rob (Right origin-binding protein), Escherichia coli

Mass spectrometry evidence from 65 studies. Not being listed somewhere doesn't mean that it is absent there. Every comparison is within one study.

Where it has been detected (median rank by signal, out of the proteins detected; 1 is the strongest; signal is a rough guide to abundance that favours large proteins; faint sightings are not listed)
biofilm — rank 650 of 2100 (2 studies, 640 to 660)
adhered cells — rank 460 of 1000 (1 study)
cultured cells (Escherichia coli with Escherichia phage hildybeyeler) — rank 810 of 2400 (1 study)
cultured cells — rank 700 of 1700 (56 studies, middle half 570 to 870)
cultured cells (Escherichia coli with Eggerthella lenta) — rank 660 of 1300 (1 study)
cultured cells (Escherichia coli with Piromyces finnis) — rank 810 of 1600 (1 study)
cultured cells (Escherichia coli with Escherichia virus T7) — rank 1100 of 2700 (1 study)

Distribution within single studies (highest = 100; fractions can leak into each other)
fractions of cultured cells: membrane vesicles, gradient fraction 8 100, membrane vesicles, gradient fraction 11 98, membrane vesicles 98, membrane vesicles, gradient fraction 10 87, down to membrane vesicles, gradient fraction 3 48

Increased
periplasmic hGH production (PhoA signal peptide) vs empty vector, in Escherichia coli W3110 Δrha cells carrying a rhamnose-inducible expression vector, grown in LB: 1.7× (n=3)
early stationary phase vs exponential phase, in OOPS interphase (protein-RNA adducts) from UV-cross-linked Escherichia coli K-12 DH5α cells grown in M9LB medium: 1.3× (n=3)

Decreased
90 min outgrowth vs stationary phase (0 min), in Escherichia coli K-12 cells growing in LB: 1.9× (n=2)
hfq deletion vs wild type, in Escherichia coli K-12 MG1655 cells grown in Gutnick minimal medium and nitrogen-starved for 24 h: 1.6× (n=3)
reduced CM-AMP1 (sub-lethal) vs untreated, in Escherichia coli K-12 cultures: 1.6× (n=5)
evolved K4Me1 vs K4e parental strain, during mevalonate production, in engineered formatotrophic Escherichia coli K4 strains carrying the mevalonate pathway plasmid: 2× (n=4)
evolved K4Me2 vs K4e parental strain, during mevalonate production, in engineered formatotrophic Escherichia coli K4 strains carrying the mevalonate pathway plasmid: 2.1× (n=4)

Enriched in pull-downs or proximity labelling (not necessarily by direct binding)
RpoB-SPA pull-down vs untagged K12 mock pull-down, in anti-FLAG pull-downs from Escherichia coli K12 lysate with TEV elution: quantified only in RpoB bait (n=3, technical repeats)
Resc4 pull-down vs column without bait, in soluble lysate of Escherichia coli on Ni-NTA columns: 4.9× (n=2)